# yodF Uncharacterized symporter YodF, Bacillus subtilis

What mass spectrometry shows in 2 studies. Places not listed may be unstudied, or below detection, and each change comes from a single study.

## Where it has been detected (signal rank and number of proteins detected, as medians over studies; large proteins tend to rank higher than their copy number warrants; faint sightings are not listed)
  pellicle biofilm | #1200 of 2500 (1 study)

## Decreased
  75 g/L surfactin (10 min) vs untreated, in Bacillus subtilis strain 168 (KM0) cells grown in mineral salt medium: 1.8× (n=3)
  20 h vs 8 h of biofilm growth, in pellicle biofilm of Bacillus subtilis NCIB 3610: 4.4× (n=3)
  32 h vs 8 h of biofilm growth, in pellicle biofilm of Bacillus subtilis NCIB 3610: 3× (n=3)